Title: Danio rerio mcmbp (Mini-chromosome maintenance complex-binding protein)

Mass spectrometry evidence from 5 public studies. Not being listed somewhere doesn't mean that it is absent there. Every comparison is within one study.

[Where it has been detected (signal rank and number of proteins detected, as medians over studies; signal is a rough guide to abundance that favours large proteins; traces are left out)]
PAC2 cells	#790 of 6400 (1 study)
embryo	#1500 of 5700 (2 studies, 460 to 2500)
sperm	#2300 of 4700 (1 study)
larval trunk	#3300 of 6800 (1 study)

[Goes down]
zebrafish PAC2 embryonic cell line cultured cells | day 14 (stationary phase) vs day 8 (exponential phase) | 1.9× (n=4)
zebrafish PAC2 embryonic cell line cultured cells | day 28 (late stationary phase) vs day 4 (early exponential phase) | 4.7× (n=3)
zebrafish PAC2 embryonic cell line cultured cells | day 18 (early stationary phase) vs day 7 (mid-exponential phase) | 3.3× (n=3)